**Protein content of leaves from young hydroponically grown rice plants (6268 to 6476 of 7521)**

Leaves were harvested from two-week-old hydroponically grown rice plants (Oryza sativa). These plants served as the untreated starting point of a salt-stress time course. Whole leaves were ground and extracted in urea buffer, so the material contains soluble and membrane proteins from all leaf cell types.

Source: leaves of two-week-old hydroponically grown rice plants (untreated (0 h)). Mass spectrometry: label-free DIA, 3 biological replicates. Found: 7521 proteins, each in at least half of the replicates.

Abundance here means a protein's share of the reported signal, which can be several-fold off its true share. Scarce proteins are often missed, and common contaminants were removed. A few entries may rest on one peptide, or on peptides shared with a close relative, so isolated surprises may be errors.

rank	gene	name	amount (ppm)	detected in
6268	B1250G12.14	HUPF2	8.2	3/3
6269	Os03g0370900	Cytochrome P450-related protein	8.2	3/3
6270	Os01g0813500	Vacuolar protein-sorting-associated protein 36	8.2	3/3
6271	OsJ_10861	Protein EARLY RESPONSIVE TO DEHYDRATION 15	8.2	3/3
6272	Os01g0813900	Os01g0813900 protein	8.2	3/3
6273	OsJ_35656	C2H2-type domain-containing protein	8.2	3/3
6274	OsJ_12967	40S ribosomal protein S15	8.2	3/3
6275	OsJ_21386	BolA-like	8.2	3/3
6276	HOS66	Homeobox protein knotted-1-like 3	8.2	3/3
6277	Os06g0604300	Phospholipase D	8.2	3/3
6278	OsJ_09833	CUE domain-containing protein	8.2	3/3
6279	Os06g0717100	ERD7 protein	8.1	3/3
6280	OsJ_14217	Uncharacterized protein	8.1	3/3
6281	Os03g0655200	Membrin	8.1	3/3
6282	Os03g0860600	Os03g0860600 protein	8.1	3/3
6283	Os04g0117100	ATP synthase subunit e, mitochondrial	8.1	2/3
6284	Os05g0171300	Adenylate translocator (Brittle-1) protein	8.1	3/3
6285	Os01g0321800	Os01g0321800 protein	8.1	3/3
6286	MCM3	DNA replication licensing factor MCM3	8.1	3/3
6287	Os01g0732200	GTP-binding protein	8.1	3/3
6288	OsJ_13460	Uncharacterized protein	8.1	3/3
6289	Os01g0931000	Os01g0931000 protein	8.1	3/3
6290	OsJ_15679	BP28 C-terminal domain-containing protein	8.1	3/3
6291	Os05g0102900	Os05g0102900 protein	8.1	3/3
6292	Os05g0509400	Os05g0509400 protein	8.1	3/3
6293	Os01g0270300	Peroxidase	8.1	3/3
6294	P0409B11.21-2	Beta-1,3-glucanase	8.1	3/3
6295	OsJ_35561	AAA+ ATPase domain-containing protein	8.1	3/3
6296	OsJ_12596	Peptidase C1A papain C-terminal domain-containing protein	8.1	3/3
6297	Os03g0151600	Os03g0151600 protein	8.1	3/3
6298	Os11g0250000	Os11g0250000 protein	8.1	3/3
6299	Os09g0541500	Trafficking protein particle complex subunit 2-like protein	8.1	3/3
6300	OsJ_26066	MDR-like ABC transporter	8.1	3/3
6301	OsJ_25198	J domain-containing protein	8.1	3/3
6302	OsJ_03614	ubiquitinyl hydrolase 1	8.1	3/3
6303	Os10g0545500	Xyloglucan endotransglucosylase/hydrolase	8	3/3
6304	Os11g0549700	S-acyltransferase	8	3/3
6305	Os07g0164100	Os07g0164100 protein	8	3/3
6306	OsJ_13867	DNA-repair protein Xrcc1 N-terminal domain-containing protein	8	3/3
6307	Os07g0645200	Os07g0645200 protein	8	3/3
6308	OsJ_26936	RNA helicase	8	3/3
6309	OsJ_34550	1-acylglycerol-3-phosphate O-acyltransferase	8	3/3
6310	Os03g0156500	Os03g0156500 protein	8	3/3
6311	SPO11-3	Topoisomerase 6 subunit A3	8	3/3
6312	Os05g0535900	Os05g0535900 protein	8	3/3
6313	Os06g0618600	Os06g0618600 protein	8	3/3
6314	Os07g0124600	Os07g0124600 protein	8	3/3
6315	Os05g0565500	Os05g0565500 protein	8	3/3
6316	OsJ_14914	UPF3 domain-containing protein	8	3/3
6317	P0458H05.109	Os07g0540100 protein	8	3/3
6318	Os01g0500500	Os01g0500500 protein	7.9	3/3
6319	NINJA1	Protein NINJA homolog 1	7.9	3/3
6320	OsJ_19754	SHSP domain-containing protein	7.9	3/3
6321	SAPK3	Serine/threonine-protein kinase SAPK3	7.9	3/3
6322	Os12g0173333	Os12g0173333 protein	7.9	3/3
6323	OsJ_10553	Uncharacterized protein	7.9	3/3
6324	OsJ_13254	Polygalacturonase	7.9	3/3
6325	SSG4	Protein SUBSTANDARD STARCH GRAIN 4, chloroplastic	7.9	3/3
6326	MED11	Mediator of RNA polymerase II transcription subunit 11	7.9	3/3
6327	OsJ_05240	GPI inositol-deacylase	7.9	3/3
6328	Os03g0143600	PHD finger protein ING	7.9	3/3
6329	Os02g0748100	Chromosome structural maintenance protein-like	7.9	3/3
6330	Os04g0457500	Glutathione hydrolase	7.9	3/3
6331	B1147A04.17-2	Os01g0949400 protein	7.9	3/3
6332	Os01g0788500	Disease resistance protein RPS2	7.9	3/3
6333	Os03g0342900	Os03g0342900 protein	7.9	2/3
6334	Os05g0181901	Os05g0181901 protein	7.8	3/3
6335	Os02g0168700	peptidylprolyl isomerase	7.8	2/3
6336	Os08g0477800	Os08g0477800 protein	7.8	3/3
6337	Os05g0545600	Os05g0545600 protein	7.8	3/3
6338	Os09g0266600	Os09g0266600 protein	7.8	3/3
6339	ML4	Protein MEI2-like 4	7.8	3/3
6340	PHT4;4	Probable anion transporter 4, chloroplastic	7.8	3/3
6341	OsJ_28131	Uncharacterized protein	7.8	3/3
6342	Os06g0164100	Serine/threonine-protein phosphatase	7.8	3/3
6343	Os07g0548800	Os07g0548800 protein	7.8	3/3
6344	OsJ_08872	ABC1-like	7.8	3/3
6345	OsJ_29218	AUGMIN subunit 5	7.8	3/3
6346	OsJ_32273	Protein kinase domain-containing protein	7.8	2/3
6347	OSJNBa0052F07.18	DNA-binding protein	7.8	3/3
6348	Os01g0501000	Os01g0501000 protein	7.8	3/3
6349	Os04g0565400	Glycosyltransferase	7.7	3/3
6350	Os02g0672600	Probable N(6)-adenosine-methyltransferase MT-A70-like	7.7	3/3
6351	DSP1	Inositol diphosphatase DSP1	7.7	3/3
6352	Os03g0215900	Pentatricopeptide repeat-containing protein ATP4 homolog, chloroplastic	7.7	3/3
6353	Os03g0762300	Os03g0762300 protein	7.7	3/3
6354	Os01g0390900	Os01g0390900 protein	7.7	3/3
6355	OSJNBa0057M08.11	OSJNBa0057M08.11 protein	7.7	3/3
6356	Os10g0208200	Os10g0208200 protein	7.7	3/3
6357	Os06g0316800	Glycine rich protein	7.7	3/3
6358	Os11g0586300	Os11g0586300 protein	7.7	3/3
6359	Os06g0275900	Adaptor protein kanadaptin	7.7	3/3
6360	Os05g0390500	RNA polymerase II C-terminal domain phosphatase-like	7.7	3/3
6361	Os02g0498700	Hexosyltransferase	7.6	3/3
6362	SAPK6	Serine/threonine-protein kinase SAPK6	7.6	3/3
6363	OsJ_21437	Stress-response A/B barrel domain-containing protein	7.6	2/3
6364	OsJ_13596	OSJNBb0089K24.3 protein	7.6	3/3
6365	Os04g0613400	Os04g0613400 protein	7.6	3/3
6366	Os02g0496900	Os02g0496900 protein	7.6	2/3
6367	Os05g0121200	Os05g0121200 protein	7.6	3/3
6368	OsJ_36827	WD repeat-containing protein 75 second beta-propeller domain-containing protein	7.6	2/3
6369	OsJ_20950	Importin N-terminal domain-containing protein	7.6	3/3
6370	Os08g0442300	Os08g0442300 protein	7.6	3/3
6371	Os03g0374100	Os03g0374100 protein	7.6	3/3
6372	Os03g0140500	Os03g0140500 protein	7.6	3/3
6373	Os02g0314600	Chloroplast nucleoid DNA binding protein	7.6	2/3
6374	Os05g0404000	Transcription termination factor MTERF4, chloroplastic	7.6	3/3
6375	CYP74A3	Allene oxide synthase 3	7.6	2/3
6376	OsJ_10088	Endoplasmic reticulum transmembrane protein	7.6	3/3
6377	Os08g0436000	Os08g0436000 protein	7.6	3/3
6378	Os02g0759700	Os02g0759700 protein	7.6	3/3
6379	Os05g0149800	Os05g0149800 protein	7.6	3/3
6380	Os06g0111700	Os06g0111700 protein	7.6	3/3
6381	OsJ_19908	Syntaxin of plants 41	7.5	3/3
6382	OsJ_31660	RRM domain-containing protein	7.5	3/3
6383	Os10g0494500	RING-type E3 ubiquitin transferase	7.5	3/3
6384	Os08g0475000	Os08g0475000 protein	7.5	3/3
6385	Os01g0588000	Os01g0588000 protein	7.5	3/3
6386	OsJ_11195	DNA-directed RNA polymerase subunit beta	7.5	3/3
6387	OsJ_10812	ATP-dependent Clp protease proteolytic subunit	7.5	3/3
6388	Os11g0528500	Os11g0528500 protein	7.5	3/3
6389	OSJNBa0079B05.7	DNA2-NAM7 helicase family protein	7.5	3/3
6390	OSJNAb0075K12.30	Os10g0356500 protein	7.5	3/3
6391	OSJNBb0064P21.6	Os10g0539700 protein	7.4	3/3
6392	Os11g0191400	Probable NAD kinase 2, chloroplastic	7.4	3/3
6393	OsJ_07538	TOG domain-containing protein	7.4	3/3
6394	RCN11	Beta-1,2-xylosyltransferase RCN11	7.4	3/3
6395	Os01g0233400	Os01g0233400 protein	7.4	3/3
6396	Os07g0638400	1-Cys peroxiredoxin B	7.4	3/3
6397	Os02g0746000	Os02g0746000 protein	7.4	3/3
6398	Os01g0952700	Os01g0952700 protein	7.4	3/3
6399	Os04g0692100	Os04g0692100 protein	7.4	3/3
6400	OsJ_00613	Glycosyltransferase	7.4	3/3
6401	MCM4	DNA replication licensing factor MCM4	7.4	3/3
6402	Os01g0207400	Os01g0207400 protein	7.4	3/3
6403	OSJNBb0066C12.38-2	indole-3-glycerol-phosphate synthase	7.4	2/3
6404	Os01g0743500	Malic enzyme	7.4	2/3
6405	Os02g0235900	Os02g0235900 protein	7.4	2/3
6406	Os08g0490600	Os08g0490600 protein	7.4	3/3
6407	Os08g0485700	Os08g0485700 protein	7.4	3/3
6408	OsJ_21148	polynucleotide adenylyltransferase	7.4	3/3
6409	OsJ_09812	Threonylcarbamoyl-AMP synthase	7.4	3/3
6410	OJ1789_C07.23-1	Threonylcarbamoyl-AMP synthase	7.4	3/3
6411	CIGR2	Chitin-inducible gibberellin-responsive protein 2	7.4	3/3
6412	RLCK176	Receptor-like cytoplasmic kinase 176	7.3	2/3
6413	P0605D08.22-1	Hydrolase, alpha/beta fold protein-like	7.3	3/3
6414	PEX11-4	Peroxisomal membrane protein 11-4	7.3	3/3
6415	OBGM	Probable GTP-binding protein OBGM, mitochondrial	7.3	2/3
6416	P0543C11.17-1	TOG domain-containing protein	7.3	3/3
6417	Os03g0756800	Os03g0756800 protein	7.3	3/3
6418	IPK1	Inositol-pentakisphosphate 2-kinase IPK1	7.3	3/3
6419	OsJ_05377	Uncharacterized protein	7.3	3/3
6420	RFC1	Replication factor C subunit 1	7.3	3/3
6421	Os02g0256800	Chemocyanin	7.3	3/3
6422	MED6	Mediator of RNA polymerase II transcription subunit 6	7.3	3/3
6423	Os07g0456700	1,4-beta-D xylan xylanohydrolase	7.3	3/3
6424	MST6	Sugar transport protein MST6	7.3	3/3
6425	Os01g0914800	Leaf senescence protein-like	7.3	3/3
6426	Os12g0496900	Os12g0496900 protein	7.3	3/3
6427	Os05g0168700	Os05g0168700 protein	7.3	3/3
6428	Os04g0644400	Os04g0644400 protein	7.2	2/3
6429	CBL1	Calcineurin B-like protein 1	7.2	3/3
6430	OsJ_35921	Rhodanese domain-containing protein	7.2	3/3
6431	OJ1316_H05.10	Uncharacterized protein	7.2	3/3
6432	OsJ_24322	Casein kinase II subunit beta	7.2	3/3
6433	Os03g0848600	Nitrate-induced protein	7.2	3/3
6434	Os02g0741500	Os02g0741500 protein	7.2	3/3
6435	Os03g0207300	Os03g0207300 protein	7.2	3/3
6436	Os04g0528400	Checkpoint protein	7.2	3/3
6437	Os08g0269800	Os08g0269800 protein	7.2	3/3
6438	P0010C01.43-1	Short-chain dehydrogenase/reductase protein-like	7.2	3/3
6439	P0470D12.132	MSP1(Mitochondrial sorting of proteins) protein	7.2	3/3
6440	OsJ_26521	Endonuclease/exonuclease/phosphatase domain-containing protein	7.2	3/3
6441	FIE2	Polycomb group protein FIE1	7.2	3/3
6442	LOC_Os11g06750	Os11g0168200 protein	7.2	3/3
6443	OsJ_24389	Uncharacterized protein	7.2	2/3
6444	Os04g0609850	OSJNBa0085I10.4 protein	7.2	3/3
6445	Os09g0565400	Os09g0565400 protein	7.1	3/3
6446	OJ1349_D05.117	Os08g0152600 protein	7.1	2/3
6447	OSJNBb0108E17.14	TRUD domain-containing protein	7.1	3/3
6448	Os08g0385900	Os08g0385900 protein	7.1	3/3
6449	OsJ_10153	HVA22-like protein	7.1	3/3
6450	DGK1	Diacylglycerol kinase 1	7.1	3/3
6451	OsJ_12292	peptidylprolyl isomerase	7.1	3/3
6452	Os07g0206800	Os07g0206800 protein	7.1	3/3
6453	Os02g0281150	Os02g0281150 protein	7.1	3/3
6454	Os05g0586900	Os05g0586900 protein	7.1	3/3
6455	OsJ_16758	Thioesterase domain-containing protein	7.1	3/3
6456	Os03g0652100	Os03g0652100 protein	7.1	3/3
6457	Os01g0674000	6b-interacting protein 1-like	7.1	3/3
6458	Os05g0114000	inorganic diphosphatase	7.1	3/3
6459	OsJ_05791	BRI1-KD interacting protein	7.1	3/3
6460	OsJ_33880	GPI transamidase component PIG-T	7.1	3/3
6461	OsJ_31239	C2 NT-type domain-containing protein	7.1	2/3
6462	OsJ_34688	Disease resistance N-terminal domain-containing protein	7.1	3/3
6463	Os06g0288100	Brassinosteroid insensitive 1	7.1	3/3
6464	Os01g0966400	Os01g0966400 protein	7.1	3/3
6465	NCL2	Sodium/calcium exchanger NCL2	7.1	3/3
6466	Os10g0437700	Os10g0437700 protein	7.1	3/3
6467	LOGL1	Probable cytokinin riboside 5'-monophosphate phosphoribohydrolase LOGL1	7.1	3/3
6468	OsJ_34675	Uncharacterized protein	7.1	3/3
6469	B9F897	cDNA clone:001-032-H02, full insert sequence	7.1	3/3
6470	OsJ_15524	Major facilitator superfamily (MFS) profile domain-containing protein	7.1	3/3
6471	Os01g0883200	Os01g0883200 protein	7	3/3
6472	Os02g0741100	Os02g0741100 protein	7	3/3
6473	OPR4	Putative 12-oxophytodienoate reductase 4	7	3/3
6474	Os10g0484700	Os10g0484700 protein	7	3/3
6475	Os09g0474300	Os09g0474300 protein	7	2/3
6476	PCF5	Transcription factor PCF5	7	3/3